== Vibrio natriegens at 30 °C: intermediate versus lowest salinity ==

Vibrio natriegens is a rapidly dividing marine bacterium used as a synthetic biology chassis. Bioreactor cultures at 30 °C were grown at an intermediate (S300) or the lowest (S0) salinity setting and sampled at the first time point for whole-cell proteomics.

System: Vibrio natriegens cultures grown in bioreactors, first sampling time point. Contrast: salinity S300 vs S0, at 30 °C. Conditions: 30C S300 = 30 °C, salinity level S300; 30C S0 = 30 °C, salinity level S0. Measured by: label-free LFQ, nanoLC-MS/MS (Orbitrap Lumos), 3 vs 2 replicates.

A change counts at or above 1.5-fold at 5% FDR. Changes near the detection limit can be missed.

Of 517 proteins tested, 2 were higher and 1 lower in “30C S300” than in “30C S0”.

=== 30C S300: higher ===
symbol	protein	fold	q
BA894_18435	Ligand-gated channel	4.7-fold	0.05
BA894_11295	Flagellin	3.9-fold	0.05

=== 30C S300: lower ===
gene_name	protein_name	fold	q
potD	Putrescine-binding periplasmic protein	10-fold	0.02

Flagellin rises with salt; the polar flagellum of Vibrio species is driven by sodium ions. The putrescine-binding periplasmic protein PotD falls.